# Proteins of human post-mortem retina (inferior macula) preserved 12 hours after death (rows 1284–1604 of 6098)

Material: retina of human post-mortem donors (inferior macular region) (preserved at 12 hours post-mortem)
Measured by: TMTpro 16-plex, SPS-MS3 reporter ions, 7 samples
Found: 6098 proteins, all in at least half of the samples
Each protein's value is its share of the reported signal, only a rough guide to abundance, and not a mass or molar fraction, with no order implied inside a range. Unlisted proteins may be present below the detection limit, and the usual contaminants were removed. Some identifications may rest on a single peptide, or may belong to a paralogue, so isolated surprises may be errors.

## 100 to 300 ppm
ABCF1 ATP-binding cassette sub-family F member 1
ABHD14B Putative protein-lysine deacylase ABHD14B
ABLIM1 Actin-binding LIM protein 1
ACADSB Short/branched chain specific acyl-CoA dehydrogenase, mitochondrial
ACAT2 Acetyl-CoA acetyltransferase, cytosolic
ACOT13 Acyl-coenzyme A thioesterase 13
ACTR10 Actin-related protein 10
ACTR1A Alpha-centractin
AHCYL1 S-adenosylhomocysteine hydrolase-like protein 1
AHSA1 Activator of 90 kDa heat shock protein ATPase homolog 1
AKAP8L A-kinase anchor protein 8-like
AKR1C3 Aldo-keto reductase family 1 member C3
ANXA1 Annexin A1
AP1G1 AP-1 complex subunit gamma-1
AP2S1 AP-2 complex subunit sigma
AP3M2 AP-3 complex subunit mu-2
APOE Apolipoprotein E
APOO MICOS complex subunit MIC26
APOOL MICOS complex subunit MIC27
APPL1 DCC-interacting protein 13-alpha
ARHGAP1 Rho GTPase-activating protein 1
ARMC10 Armadillo repeat-containing protein 10
ARMT1 Damage-control phosphatase ARMT1
ATG7 Ubiquitin-like modifier-activating enzyme ATG7
ATL3 Atlastin-3
ATP5F1D ATP synthase F(1) complex subunit delta, mitochondrial
ATP6AP1 V-type proton ATPase subunit S1
BAG6 Large proline-rich protein BAG6
BBS7 BBSome complex member BBS7
BCHE Cholinesterase
BLVRA Biliverdin reductase A
BZW1 eIF5-mimic protein 2
C11orf54 Ester hydrolase C11orf54
C2CD2 C2 domain-containing protein 2
CACNA2D1 Voltage-dependent calcium channel subunit alpha-2/delta-1
CACNA2D2 Voltage-dependent calcium channel subunit alpha-2/delta-2
CADM3 Cell adhesion molecule 3
CALU Calumenin
CAMK2B Calcium/calmodulin-dependent protein kinase type II subunit beta
CAPG Macrophage-capping protein
CAPRIN1 Caprin-1
CD9 CD9 antigen
CDC5L Cell division cycle 5-like protein
CES1 Liver carboxylesterase 1
CHCHD2 Coiled-coil-helix-coiled-coil-helix domain-containing protein 2
CLU Clusterin
CMBL Carboxymethylenebutenolidase homolog
CNOT1 CCR4-NOT transcription complex subunit 1
CNPY3 Protein canopy homolog 3
CNRIP1 CB1 cannabinoid receptor-interacting protein 1
COL18A1 Collagen alpha-1(XVIII) chain
COL4A2 Collagen alpha-2(IV) chain
COPG1 Coatomer subunit gamma-1
COPS8 COP9 signalosome complex subunit 8
COX7A2L Cytochrome c oxidase subunit 7A2-like, mitochondrial
CPNE3 Copine-3
CPPED1 Serine/threonine-protein phosphatase CPPED1
CPSF7 Cleavage and polyadenylation specificity factor subunit 7
CRK Adapter molecule crk
CSDE1 Cold shock domain-containing protein E1
CSNK2A2 Casein kinase II subunit alpha'
CSNK2B Casein kinase II subunit beta
CTBP1 C-terminal-binding protein 1
CTCF Transcriptional repressor CTCF
CTNNA1 Catenin alpha-1
CYC1 Cytochrome c1, heme protein, mitochondrial
CYFIP2 Cytoplasmic FMR1-interacting protein 2
DBI Acyl-CoA-binding protein
DBN1 Drebrin
DECR1 2,4-dienoyl-CoA reductase [(3E)-enoyl-CoA-producing], mitochondrial
DGKE Diacylglycerol kinase epsilon
DGLUCY D-glutamate cyclase, mitochondrial
DHX16 Pre-mRNA-splicing factor ATP-dependent RNA helicase DHX16
DIABLO Diablo IAP-binding mitochondrial protein
DLGAP4 Disks large-associated protein 4
DNAJA4 DnaJ homolog subfamily A member 4
DNAJB4 DnaJ homolog subfamily B member 4
DNAJC11 DnaJ homolog subfamily C member 11
DNAJC7 DnaJ homolog subfamily C member 7
DPP6 A-type potassium channel modulatory protein DPP6
DSP Desmoplakin
DUT Deoxyuridine 5'-triphosphate nucleotidohydrolase, mitochondrial
DYNLT3 Dynein light chain Tctex-type 3
ECHDC1 Ethylmalonyl-CoA decarboxylase
EEF1D Elongation factor 1-delta
EGFLAM Pikachurin
EHD4 EH domain-containing protein 4
EIF2S2 Eukaryotic translation initiation factor 2 subunit 2
EIF3G Eukaryotic translation initiation factor 3 subunit G
EIF3M Eukaryotic translation initiation factor 3 subunit M
EIF5 Eukaryotic translation initiation factor 5
ELMOD2 ELMO domain-containing protein 2
EPM2AIP1 EPM2A-interacting protein 1
ERO1A ERO1-like protein alpha
ETF1 Eukaryotic peptide chain release factor subunit 1
FBL rRNA 2'-O-methyltransferase fibrillarin
FERMT2 Fermitin family homolog 2
FKBP2 Peptidyl-prolyl cis-trans isomerase FKBP2
FN3K Fructosamine-3-kinase
FRYL Protein furry homolog-like
FUBP3 Far upstream element-binding protein 3
FXR1 RNA-binding protein FXR1
FYCO1 FYVE and coiled-coil domain-containing protein 1
GALM Galactose mutarotase
GBA2 Non-lysosomal glucosylceramidase
GFM1 Elongation factor G, mitochondrial
GK Glycerol kinase
GNPDA1 Glucosamine-6-phosphate deaminase 1
GPRIN1 G protein-regulated inducer of neurite outgrowth 1
GPX1 Glutathione peroxidase 1
GRPEL1 GrpE protein homolog 1, mitochondrial
GSTM5 Glutathione S-transferase Mu 5
GTPBP1 GTP-binding protein 1
GYS1 Glycogen [starch] synthase, muscle
HACD3 Very-long-chain (3R)-3-hydroxyacyl-CoA dehydratase 3
HADH Hydroxyacyl-coenzyme A dehydrogenase, mitochondrial
HDAC2 Histone deacetylase 2
HDAC6 Protein deacetylase HDAC6
HDHD2 Haloacid dehalogenase-like hydrolase domain-containing protein 2
HEBP2 Heme-binding protein 2
HIBADH 3-hydroxyisobutyrate dehydrogenase, mitochondrial
HNRNPLL Heterogeneous nuclear ribonucleoprotein L-like
HPCA Neuron-specific calcium-binding protein hippocalcin
HPF1 Histone PARylation factor 1
IGF2BP2 Insulin-like growth factor 2 mRNA-binding protein 2
IMPDH2 Inosine-5'-monophosphate dehydrogenase 2
IQSEC1 IQ motif and SEC7 domain-containing protein 1
IVD Isovaleryl-CoA dehydrogenase, mitochondrial
KDM1A Lysine-specific histone demethylase 1A
KIAA0513 Uncharacterized protein KIAA0513
LETM1 Mitochondrial proton/calcium exchanger protein
LGALS3BP Galectin-3-binding protein
LLGL2 LLGL scribble cell polarity complex component 2
MAOB Amine oxidase [flavin-containing] B
MAP1LC3B Microtubule-associated protein 1 light chain 3 beta
MAP1S Microtubule-associated protein 1S
MAP2K2 Dual specificity mitogen-activated protein kinase kinase 2
MFGE8 Lactadherin
MIA3 Transport and Golgi organization protein 1 homolog
MICOS13 MICOS complex subunit MIC13
MLYCD Malonyl-CoA decarboxylase, mitochondrial
MMAB Corrinoid adenosyltransferase MMAB
MOGS Mannosyl-oligosaccharide glucosidase
MPP4 MAGUK p55 subfamily member 4
MPP7 MAGUK p55 subfamily member 7
MSH6 DNA mismatch repair protein Msh6
MTA2 Metastasis-associated protein MTA2
MTCH1 Mitochondrial carrier homolog 1
MTCH2 Mitochondrial carrier homolog 2
MTREX Exosome RNA helicase MTR4
MYG1 MYG1 exonuclease
MYO5B Unconventional myosin-Vb
NBEA Neurobeachin
NDUFA6 NADH dehydrogenase [ubiquinone] 1 alpha subcomplex subunit 6
NDUFAF2 NADH dehydrogenase [ubiquinone] 1 alpha subcomplex assembly factor 2
NDUFAF4 NADH dehydrogenase [ubiquinone] 1 alpha subcomplex assembly factor 4
NDUFB4 NADH dehydrogenase [ubiquinone] 1 beta subcomplex subunit 4
NFS1 Cysteine desulfurase
NHLRC2 NHL repeat-containing protein 2
NID1 Nidogen-1
NIPSNAP3A Protein NipSnap homolog 3A
NIT1 Deaminated glutathione amidase
NMT1 Glycylpeptide N-tetradecanoyltransferase 1
NT5C 5'(3')-deoxyribonucleotidase, cytosolic type
NUCB2 Nucleobindin-2
NUP205 Nuclear pore complex protein Nup205
NUP93 Nuclear pore complex protein Nup93
OSBPL1A Oxysterol-binding protein-related protein 1
PCBD1 Pterin-4-alpha-carbinolamine dehydratase
PCBP4 Poly(rC)-binding protein 4
PCCA Propionyl-CoA carboxylase alpha chain, mitochondrial
PCLO Protein piccolo
PCYOX1L Prenylcysteine oxidase 1-like
PDCD6 Programmed cell death protein 6
PFDN2 Prefoldin subunit 2
PGM3 Phosphoacetylglucosamine mutase
PGRMC2 Membrane-associated progesterone receptor component 2
PIN1 Peptidyl-prolyl cis-trans isomerase NIMA-interacting 1
PLAA Phospholipase A-2-activating protein
PLCB4 1-phosphatidylinositol 4,5-bisphosphate phosphodiesterase beta-4
PLEKHA7 Pleckstrin homology domain-containing family A member 7
PMVK Phosphomevalonate kinase
PNPO Pyridoxine-5'-phosphate oxidase
POLR2B DNA-directed RNA polymerase II subunit RPB2
POLR2H DNA-directed RNA polymerases I, II, and III subunit RPABC3
PPID Peptidyl-prolyl cis-trans isomerase D
PPP2CA Serine/threonine-protein phosphatase 2A catalytic subunit alpha isoform
PRKAG1 5'-AMP-activated protein kinase subunit gamma-1
PRPF3 U4/U6 small nuclear ribonucleoprotein Prp3
PRPF31 U4/U6 small nuclear ribonucleoprotein Prp31
PRPSAP2 Phosphoribosyl pyrophosphate synthase-associated protein 2
PSMB6 Proteasome subunit beta type-6
PTGDS Prostaglandin-H2 D-isomerase
PTPN13 Tyrosine-protein phosphatase non-receptor type 13
QNG1 Queuosine 5'-phosphate N-glycosylase/hydrolase
QPRT Nicotinate-nucleotide pyrophosphorylase [carboxylating]
RAB1B Ras-related protein Rab-1B
RAB28 Ras-related protein Rab-28
RAB5B Ras-related protein Rab-5B
RAB5C Ras-related protein Rab-5C
RAB6A Ras-related protein Rab-6A
RABGGTA Geranylgeranyl transferase type-2 subunit alpha
RAD21 Double-strand-break repair protein rad21 homolog
RALGAPA1 Ral GTPase-activating protein subunit alpha-1
RAP1B Ras-related protein Rap-1b
RBBP4 Histone-binding protein RBBP4
RBKS Ribokinase
RBM26 RNA-binding protein 26
RBMX RNA-binding motif protein, X chromosome
RDH5 Retinol dehydrogenase 5
REEP6 Receptor expression-enhancing protein 6
RHOT1 Mitochondrial Rho GTPase 1
RHOT2 Mitochondrial Rho GTPase 2
RNF20 E3 ubiquitin-protein ligase BRE1A
RNMT mRNA cap guanine-N(7) methyltransferase
RPE65 Retinoid isomerohydrolase
RPL11 Large ribosomal subunit protein uL5
RPL14 Large ribosomal subunit protein eL14
RPL15 Large ribosomal subunit protein eL15
RPL17 Large ribosomal subunit protein uL22
RPL18A Large ribosomal subunit protein eL20
RPL21 Large ribosomal subunit protein eL21
RPL26 Large ribosomal subunit protein uL24
RPLP2 Large ribosomal subunit protein P2
RPS12 Small ribosomal subunit protein eS12
RPS14 Small ribosomal subunit protein uS11
RPS15A Small ribosomal subunit protein uS8
RPS19 Small ribosomal subunit protein eS19
RPS4X Small ribosomal subunit protein eS4, X isoform
RPS8 Small ribosomal subunit protein eS8
RRM2B Ribonucleoside-diphosphate reductase subunit M2 B
RTCA RNA 3'-terminal phosphate cyclase
S100A13 Protein S100-A13
SAP18 Histone deacetylase complex subunit SAP18
SDHC Succinate dehydrogenase cytochrome b560 subunit, mitochondrial
SEPTIN6 Septin-6
SERPINB9 Serpin B9
SF3A2 Splicing factor 3A subunit 2
SF3B6 Splicing factor 3B subunit 6
SHMT2 Serine hydroxymethyltransferase, mitochondrial
SLC1A2 Excitatory amino acid transporter 2
SLC4A7 Sodium bicarbonate cotransporter 3
SLIRP SRA stem-loop-interacting RNA-binding protein, mitochondrial
SMCHD1 Structural maintenance of chromosomes flexible hinge domain-containing protein 1
SNRPA1 U2 small nuclear ribonucleoprotein A'
SNRPD3 Small nuclear ribonucleoprotein Sm D3
SNRPE Small nuclear ribonucleoprotein E
SNTB2 Beta-2-syntrophin
SON Protein SON
SRP54 Signal recognition particle subunit SRP54
SRRM1 Serine/arginine repetitive matrix protein 1
SRSF4 Serine/arginine-rich splicing factor 4
STAM Signal transducing adapter molecule 1
STRBP Spermatid perinuclear RNA-binding protein
STUB1 E3 ubiquitin-protein ligase CHIP
SUGT1 Protein SGT1 homolog
TAGLN Transgelin
TATDN3 Deoxyribonuclease TATDN3
TBCB Tubulin-folding cofactor B
TBCD Tubulin-specific chaperone D
TCERG1 Transcription elongation regulator 1
TIMM44 Mitochondrial import inner membrane translocase subunit TIM44
TM9SF2 Transmembrane 9 superfamily member 2
TMED2 Transmembrane emp24 domain-containing protein 2
TMEM201 Transmembrane protein 201
TMPO Lamina-associated polypeptide 2, isoform alpha
TNPO2 Transportin-2
TOM1L2 TOM1-like protein 2
TOMM40 Mitochondrial import receptor subunit TOM40 homolog
TPPP3 Tubulin polymerization-promoting protein family member 3
TRIM36 E3 ubiquitin-protein ligase TRIM36
TSFM Elongation factor Ts, mitochondrial
TSNAX Translin-associated protein X
UBE2I SUMO-conjugating enzyme UBC9
UBE2O (E3-independent) E2 ubiquitin-conjugating enzyme
UBR1 E3 ubiquitin-protein ligase UBR1
UCHL5 Ubiquitin carboxyl-terminal hydrolase isozyme L5
UPF1 Regulator of nonsense transcripts 1
USP10 Ubiquitin carboxyl-terminal hydrolase 10
USP39 Ubiquitin carboxyl-terminal hydrolase 39
VAPB Vesicle-associated membrane protein-associated protein B/C
VPS26A Vacuolar protein sorting-associated protein 26A
VPS26B Vacuolar protein sorting-associated protein 26B
VPS45 Vacuolar protein sorting-associated protein 45
WBP2 WW domain-binding protein 2
WDR5 WD repeat-containing protein 5
XPO5 Exportin-5
YKT6 Synaptobrevin homolog YKT6
YLPM1 YLP motif-containing protein 1
ZFR Zinc finger RNA-binding protein

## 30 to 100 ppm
ABCE1 ATP-binding cassette sub-family E member 1
ACBD5 Acyl-CoA-binding domain-containing protein 5
ACOT9 Acyl-coenzyme A thioesterase 9, mitochondrial
AHSG Alpha-2-HS-glycoprotein
ASS1 Argininosuccinate synthase
CDH2 Cadherin-2
CLPB Mitochondrial disaggregase
EIF3H Eukaryotic translation initiation factor 3 subunit H
ELOB Elongin-B
ERI3 ERI1 exoribonuclease 3
GAD2 Glutamate decarboxylase 2
GSTZ1 Maleylacetoacetate isomerase
HSDL1 Inactive hydroxysteroid dehydrogenase-like protein 1
LRPAP1 Alpha-2-macroglobulin receptor-associated protein
MAT2B Methionine adenosyltransferase 2 subunit beta
MPDZ Multiple PDZ domain protein
MYO1C Unconventional myosin-Ic
NSUN2 RNA cytosine C(5)-methyltransferase NSUN2
NUDT5 ADP-sugar pyrophosphatase
NUP133 Nuclear pore complex protein Nup133
PSMD10 26S proteasome non-ATPase regulatory subunit 10
RAD50 DNA repair protein RAD50
SART1 U4/U6.U5 tri-snRNP-associated protein 1
SEC13 Protein SEC13 homolog
SHTN1 Shootin-1
TCOF1 Treacle protein
TPM1 Tropomyosin alpha-1 chain
TRAPPC1 Trafficking protein particle complex subunit 1
VTA1 Vacuolar protein sorting-associated protein VTA1 homolog
ZNF207 BUB3-interacting and GLEBS motif-containing protein ZNF207
ZNF512 Zinc finger protein 512